Title: TG 18:2_38:7

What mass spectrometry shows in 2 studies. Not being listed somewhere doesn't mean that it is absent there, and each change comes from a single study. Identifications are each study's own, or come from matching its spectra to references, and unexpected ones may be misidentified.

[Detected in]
liver (Mus musculus) — 1 study
liver tumor (Mus musculus) — 1 study

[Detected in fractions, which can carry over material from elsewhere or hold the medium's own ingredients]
SH-SY5Y cells, endolysosomes (Homo sapiens) — 1 study

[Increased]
liver of adult male C57BL/6N mice | high fat diet vs control diet, both PBS injected | 4x (n=4)